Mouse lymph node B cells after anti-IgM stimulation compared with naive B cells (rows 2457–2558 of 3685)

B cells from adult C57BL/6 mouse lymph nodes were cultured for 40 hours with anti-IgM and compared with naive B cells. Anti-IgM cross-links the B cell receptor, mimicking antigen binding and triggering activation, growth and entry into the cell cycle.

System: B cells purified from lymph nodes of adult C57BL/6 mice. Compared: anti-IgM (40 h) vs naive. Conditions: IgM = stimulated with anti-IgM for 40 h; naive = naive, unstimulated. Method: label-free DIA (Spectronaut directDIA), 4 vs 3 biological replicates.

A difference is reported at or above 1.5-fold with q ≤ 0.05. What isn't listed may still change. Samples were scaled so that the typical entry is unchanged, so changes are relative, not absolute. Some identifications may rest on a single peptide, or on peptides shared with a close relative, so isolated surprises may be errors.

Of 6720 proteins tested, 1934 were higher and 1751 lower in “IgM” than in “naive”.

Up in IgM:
{"gene": "Tagln2", "accession": "Q9WVA4", "description": "Transgelin-2", "fold": "2.1-fold", "consistent replicates": "4/4"}
{"gene": "Ckap5", "accession": "A2AGT5", "description": "Cytoskeleton-associated protein 5", "fold": "2.1-fold", "consistent replicates": "4/4"}
{"gene": "Cct2", "accession": "P80314", "description": "T-complex protein 1 subunit beta", "fold": "2.1-fold", "consistent replicates": "4/4"}
{"gene": "Cmc1", "accession": "Q9CPZ8", "description": "COX assembly mitochondrial protein homolog", "fold": "2.1-fold", "consistent replicates": "3/3"}
{"gene": "Apobec3", "accession": "Q99J72", "description": "DNA dC->dU-editing enzyme APOBEC-3", "fold": "2.1-fold", "consistent replicates": "4/4"}
{"gene": "Rpl14", "accession": "Q9CR57", "description": "Large ribosomal subunit protein eL14", "fold": "2.1-fold", "consistent replicates": "4/4"}
{"gene": "Pold3", "accession": "Q9EQ28", "description": "DNA polymerase delta subunit 3", "fold": "2.1-fold", "consistent replicates": "4/4"}
{"gene": "Dhodh", "accession": "O35435", "description": "Dihydroorotate dehydrogenase (quinone), mitochondrial", "fold": "2.1-fold", "consistent replicates": "4/4"}
{"gene": "Emc3", "accession": "Q99KI3", "description": "ER membrane protein complex subunit 3", "fold": "2.1-fold", "consistent replicates": "4/4"}
{"gene": "Pgk2", "accession": "P09041", "description": "Phosphoglycerate kinase 2", "fold": "2.1-fold", "consistent replicates": "3/3"}
{"gene": "Ddx3x", "accession": "Q62167", "description": "ATP-dependent RNA helicase DDX3X", "fold": "2.1-fold", "consistent replicates": "4/4"}
{"gene": "Mrps18b", "accession": "Q99N84", "description": "Small ribosomal subunit protein mS40", "fold": "2.1-fold", "consistent replicates": "4/4"}
{"gene": "Smim26", "accession": "Q3V460", "description": "Q3Gene model 561, (NCBI)", "fold": "2.1-fold", "consistent replicates": "4/4"}
{"gene": "Banf1", "accession": "O54962", "description": "Barrier-to-autointegration factor", "fold": "2.1-fold", "consistent replicates": "4/4"}
{"gene": "Tefm", "accession": "Q5SSK3", "description": "Transcription elongation factor, mitochondrial", "fold": "2.1-fold", "consistent replicates": "4/4"}
{"gene": "Rusc1", "accession": "Q8BG26", "description": "AP-4 complex accessory subunit RUSC1", "fold": "2.1-fold", "consistent replicates": "4/4"}
{"gene": "Dis3l2", "accession": "Q8CI75", "description": "DIS3-like exonuclease 2", "fold": "2.1-fold", "consistent replicates": "4/4"}
{"gene": "Eif3a", "accession": "P23116", "description": "Eukaryotic translation initiation factor 3 subunit A", "fold": "2.1-fold", "consistent replicates": "4/4"}
{"gene": "Thg1l", "accession": "Q9CY52", "description": "Probable tRNA(His) guanylyltransferase", "fold": "2.1-fold", "consistent replicates": "4/4"}
{"gene": "Polr3d", "accession": "Q91WD1", "description": "DNA-directed RNA polymerase III subunit RPC4", "fold": "2.1-fold", "consistent replicates": "4/4"}
{"gene": "Mrpl2", "accession": "Q9D773", "description": "Large ribosomal subunit protein uL2m", "fold": "2.1-fold", "consistent replicates": "4/4"}
{"gene": "Cnot8", "accession": "Q9D8X5", "description": "CCR4-NOT transcription complex subunit 8", "fold": "2.1-fold", "consistent replicates": "4/4"}
{"gene": "Mbp", "accession": "P04370", "description": "Myelin basic protein", "fold": "2.1-fold", "consistent replicates": "4/4"}
{"gene": "Pop1", "accession": "Q8K205", "description": "Q8Processing of 1, ribonuclease P/MRP family, (S. cerevisiae)", "fold": "2.1-fold", "consistent replicates": "4/4"}
{"gene": "Inpp5b", "accession": "Q8K337", "description": "Type II inositol 1,4,5-trisphosphate 5-phosphatase", "fold": "2.1-fold", "consistent replicates": "4/4"}
{"gene": "Eprs1", "accession": "Q8CGC7", "description": "Bifunctional glutamate/proline--tRNA ligase", "fold": "2.1-fold", "consistent replicates": "4/4"}
{"gene": "Nup50", "accession": "Q9JIH2", "description": "Nuclear pore complex protein Nup50", "fold": "2.1-fold", "consistent replicates": "4/4"}
{"gene": "Rps24", "accession": "P62849", "description": "Small ribosomal subunit protein eS24", "fold": "2.1-fold", "consistent replicates": "4/4"}
{"gene": "Atp2a2", "accession": "O55143", "description": "Sarcoplasmic/endoplasmic reticulum calcium ATPase 2", "fold": "2.1-fold", "consistent replicates": "4/4"}
{"gene": "Tnip2", "accession": "Q99JG7", "description": "TNFAIP3-interacting protein 2", "fold": "2.1-fold", "consistent replicates": "4/4"}
{"gene": "Sgta", "accession": "Q8BJU0", "description": "Small glutamine-rich tetratricopeptide repeat-containing protein alpha", "fold": "2.1-fold", "consistent replicates": "4/4"}
{"gene": "Xiap", "accession": "Q60989", "description": "E3 ubiquitin-protein ligase XIAP", "fold": "2.1-fold", "consistent replicates": "4/4"}
{"gene": "Mrps33", "accession": "Q9D2R8", "description": "Small ribosomal subunit protein mS33", "fold": "2.1-fold", "consistent replicates": "4/4"}
{"gene": "Cct6a", "accession": "P80317", "description": "T-complex protein 1 subunit zeta", "fold": "2.1-fold", "consistent replicates": "4/4"}
{"gene": "Nol8", "accession": "Q3UHX0", "description": "Nucleolar protein 8", "fold": "2.1-fold", "consistent replicates": "4/4"}
{"gene": "Commd6", "accession": "Q3V4B5", "description": "COMM domain-containing protein 6", "fold": "2.1-fold", "consistent replicates": "4/4"}
{"gene": "Elp1", "accession": "Q7TT37", "description": "Elongator complex protein 1", "fold": "2.1-fold", "consistent replicates": "4/4"}
{"gene": "Elob", "accession": "P62869", "description": "Elongin-B", "fold": "2.1-fold", "consistent replicates": "4/4"}
{"gene": "Eif3e", "accession": "P60229", "description": "Eukaryotic translation initiation factor 3 subunit E", "fold": "2.1-fold", "consistent replicates": "4/4"}
{"gene": "Rpl19", "accession": "P84099", "description": "Large ribosomal subunit protein eL19", "fold": "2.1-fold", "consistent replicates": "4/4"}
{"gene": "Cox20", "accession": "Q9D7J4", "description": "Cytochrome c oxidase assembly protein COX20, mitochondrial", "fold": "2.1-fold", "consistent replicates": "4/4"}
{"gene": "Tor1aip2", "accession": "Q8BYU6", "description": "Torsin-1A-interacting protein 2", "fold": "2.1-fold", "consistent replicates": "4/4"}
{"gene": "Il2rg", "accession": "P34902", "description": "Cytokine receptor common subunit gamma", "fold": "2.1-fold", "consistent replicates": "4/4"}
{"gene": "Degs1", "accession": "O09005", "description": "Sphingolipid delta(4)-desaturase DES1", "fold": "2.1-fold", "consistent replicates": "4/4"}
{"gene": "Rpa1", "accession": "Q8VEE4", "description": "Replication protein A 70 kDa DNA-binding subunit", "fold": "2.1-fold", "consistent replicates": "4/4"}
{"gene": "Mrpl39", "accession": "Q9JKF7", "description": "Large ribosomal subunit protein mL39", "fold": "2.1-fold", "consistent replicates": "4/4"}
{"gene": "Prrc2c", "accession": "Q3TLH4", "description": "Protein PRRC2C", "fold": "2.1-fold", "consistent replicates": "4/4"}
{"gene": "Dlg1", "accession": "Q811D0", "description": "Disks large homolog 1", "fold": "2.1-fold", "consistent replicates": "4/4"}
{"gene": "Cenpq", "accession": "Q9CPQ5", "description": "Centromere protein Q", "fold": "2.1-fold", "consistent replicates": "4/4"}
{"gene": "Mrfap1", "accession": "Q9CQL7", "description": "MORF4 family-associated protein 1", "fold": "2.1-fold", "consistent replicates": "4/4"}
{"gene": "Gpn3", "accession": "Q9D3W4", "description": "GPN-loop GTPase 3", "fold": "2.1-fold", "consistent replicates": "4/4"}

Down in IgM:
{"symbol": "Sypl1", "accession": "O09117", "protein name": "Synaptophysin-like protein 1", "fold": "2-fold", "consistent replicates": "4/4"}
{"symbol": "Ostf1", "accession": "Q62422", "protein name": "Osteoclast-stimulating factor 1", "fold": "2-fold", "consistent replicates": "4/4"}
{"symbol": "Chmp1a", "accession": "Q921W0", "protein name": "Charged multivesicular body protein 1a", "fold": "2-fold", "consistent replicates": "4/4"}
{"symbol": "Iah1", "accession": "Q9DB29", "protein name": "Isoamyl acetate-hydrolyzing esterase 1 homolog", "fold": "2-fold", "consistent replicates": "4/4"}
{"symbol": "Shoc2", "accession": "O88520", "protein name": "Leucine-rich repeat protein SHOC-2", "fold": "2-fold", "consistent replicates": "4/4"}
{"symbol": "B2m", "accession": "P01887", "protein name": "Beta-2-microglobulin", "fold": "2-fold", "consistent replicates": "4/4"}
{"symbol": "Xpnpep3", "accession": "B7ZMP1", "protein name": "Xaa-Pro aminopeptidase 3", "fold": "2-fold", "consistent replicates": "4/4"}
{"symbol": "Mrm1", "accession": "Q99J25", "protein name": "rRNA methyltransferase 1, mitochondrial", "fold": "2-fold", "consistent replicates": "3/3"}
{"symbol": "Actr6", "accession": "Q9D864", "protein name": "Actin-related protein 6", "fold": "2-fold", "consistent replicates": "4/4"}
{"symbol": "rp9", "accession": "P97762", "protein name": "Retinitis pigmentosa 9 protein homolog", "fold": "2-fold", "consistent replicates": "4/4"}
{"symbol": "Dusp3", "accession": "Q9D7X3", "protein name": "Dual specificity protein phosphatase 3", "fold": "2-fold", "consistent replicates": "4/4"}
{"symbol": "Naxe", "accession": "Q8K4Z3", "protein name": "NAD(P)H-hydrate epimerase", "fold": "2-fold", "consistent replicates": "4/4"}
{"symbol": "Cd200", "accession": "O54901", "protein name": "OX-2 membrane glycoprotein", "fold": "2-fold", "consistent replicates": "4/4"}
{"symbol": "Exog", "accession": "Q8C163", "protein name": "Nuclease EXOG, mitochondrial", "fold": "2-fold", "consistent replicates": "4/4"}
{"symbol": "Ap1s3", "accession": "Q7TN05", "protein name": "AP-1 complex subunit sigma-3", "fold": "2-fold", "consistent replicates": "4/4"}
{"symbol": "Add1", "accession": "Q9QYC0", "protein name": "Alpha-adducin", "fold": "2-fold", "consistent replicates": "4/4"}
{"symbol": "Tmem260", "accession": "Q8BMD6", "protein name": "Protein O-mannosyl-transferase TMEM260", "fold": "2-fold", "consistent replicates": "4/4"}
{"symbol": "Mtm1", "accession": "Q9Z2C5", "protein name": "Myotubularin", "fold": "2-fold", "consistent replicates": "4/4"}
{"symbol": "Stat2", "accession": "Q9WVL2", "protein name": "Signal transducer and activator of transcription 2", "fold": "2-fold", "consistent replicates": "4/4"}
{"symbol": "Lypla2", "accession": "Q9WTL7", "protein name": "Acyl-protein thioesterase 2", "fold": "2-fold", "consistent replicates": "4/4"}
{"symbol": "Acp5", "accession": "Q05117", "protein name": "Tartrate-resistant acid phosphatase type 5", "fold": "2-fold", "consistent replicates": "2/2"}
{"symbol": "Acap1", "accession": "Q8K2H4", "protein name": "Arf-GAP with coiled-coil, ANK repeat and PH domain-containing protein 1", "fold": "2-fold", "consistent replicates": "4/4"}
{"symbol": "Tor3a", "accession": "Q9ER38", "protein name": "Torsin-3A", "fold": "2-fold", "consistent replicates": "4/4"}
{"symbol": "P18528", "accession": "P18528", "protein name": "Ig heavy chain V region 6.96", "fold": "2-fold", "consistent replicates": "4/4"}
{"symbol": "Actr3b", "accession": "Q641P0", "protein name": "Actin-related protein 3B", "fold": "2-fold", "consistent replicates": "4/4"}
{"symbol": "Pot1", "accession": "Q91WC1", "protein name": "Protection of telomeres protein 1", "fold": "2-fold", "consistent replicates": "3/3"}
{"symbol": "Plpbp", "accession": "Q9Z2Y8", "protein name": "Pyridoxal phosphate homeostasis protein", "fold": "2-fold", "consistent replicates": "4/4"}
{"symbol": "Limk2", "accession": "O54785", "protein name": "LIM domain kinase 2", "fold": "2-fold", "consistent replicates": "4/4"}
{"symbol": "Grhpr", "accession": "Q91Z53", "protein name": "Glyoxylate reductase/hydroxypyruvate reductase", "fold": "2-fold", "consistent replicates": "4/4"}
{"symbol": "Tle5", "accession": "P63002", "protein name": "TLE family member 5", "fold": "2-fold", "consistent replicates": "4/4"}
{"symbol": "Ethe1", "accession": "Q9DCM0", "protein name": "Persulfide dioxygenase ETHE1, mitochondrial", "fold": "2-fold", "consistent replicates": "4/4"}
{"symbol": "Oard1", "accession": "Q8R5F3", "protein name": "ADP-ribose glycohydrolase OARD1", "fold": "2-fold", "consistent replicates": "4/4"}
{"symbol": "Lrrc8a", "accession": "Q80WG5", "protein name": "Volume-regulated anion channel subunit LRRC8A", "fold": "2-fold", "consistent replicates": "3/3"}
{"symbol": "Tsnax", "accession": "Q9QZE7", "protein name": "Translin-associated protein X", "fold": "2-fold", "consistent replicates": "4/4"}
{"symbol": "Plcl2", "accession": "Q8K394", "protein name": "Inactive phospholipase C-like protein 2", "fold": "2-fold", "consistent replicates": "4/4"}
{"symbol": "Eci1", "accession": "P42125", "protein name": "Enoyl-CoA delta isomerase 1, mitochondrial", "fold": "2-fold", "consistent replicates": "4/4"}
{"symbol": "Cyrib", "accession": "Q921M7", "protein name": "CYFIP-related Rac1 interactor B", "fold": "2-fold", "consistent replicates": "4/4"}
{"symbol": "Fam107b", "accession": "Q3TGF2", "protein name": "Protein FAM107B", "fold": "2-fold", "consistent replicates": "4/4"}
{"symbol": "Chtop", "accession": "Q9CY57", "protein name": "Chromatin target of PRMT1 protein", "fold": "2-fold", "consistent replicates": "4/4"}
{"symbol": "Nipsnap1", "accession": "O55125", "protein name": "Protein NipSnap homolog 1", "fold": "2-fold", "consistent replicates": "4/4"}
{"symbol": "Vps37a", "accession": "Q8CHS8", "protein name": "Vacuolar protein sorting-associated protein 37A", "fold": "2-fold", "consistent replicates": "4/4"}
{"symbol": "Taf5", "accession": "Q8C092", "protein name": "Transcription initiation factor TFIID subunit 5", "fold": "2-fold", "consistent replicates": "4/4"}
{"symbol": "Cyld", "accession": "Q80TQ2", "protein name": "Ubiquitin carboxyl-terminal hydrolase CYLD", "fold": "2-fold", "consistent replicates": "4/4"}
{"symbol": "Gtf3c4", "accession": "Q8BMQ2", "protein name": "General transcription factor 3C polypeptide 4", "fold": "2-fold", "consistent replicates": "4/4"}
{"symbol": "Arl14ep", "accession": "Q8BIX3", "protein name": "ARL14 effector protein", "fold": "2-fold", "consistent replicates": "4/4"}
{"symbol": "Pik3r1", "accession": "P26450", "protein name": "Phosphatidylinositol 3-kinase regulatory subunit alpha", "fold": "2-fold", "consistent replicates": "4/4"}
{"symbol": "Esyt1", "accession": "Q3U7R1", "protein name": "Extended synaptotagmin-1", "fold": "2-fold", "consistent replicates": "4/4"}
{"symbol": "Custos", "accession": "Q3UY34", "protein name": "Protein CUSTOS", "fold": "2-fold", "consistent replicates": "4/4"}
{"symbol": "Bcl11a", "accession": "Q9QYE3", "protein name": "BCL11 transcription factor A", "fold": "2-fold", "consistent replicates": "4/4"}
{"symbol": "Nfatc2ip", "accession": "O09130", "protein name": "NFATC2-interacting protein", "fold": "2-fold", "consistent replicates": "4/4"}
{"symbol": "Ifi203", "accession": "O35368", "protein name": "Interferon-activable protein 203", "fold": "2-fold", "consistent replicates": "4/4"}